LOC100621521 – ABI gene family member 3 in Sus scrofa

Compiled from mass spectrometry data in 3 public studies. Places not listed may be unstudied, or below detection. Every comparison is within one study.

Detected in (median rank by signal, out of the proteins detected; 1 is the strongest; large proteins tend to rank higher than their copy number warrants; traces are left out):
lung: #1800 of 6100 (1 study)
lung lower lobe: #2200 of 3200 (1 study)
caudate nucleus: #3500 of 5100 (1 study)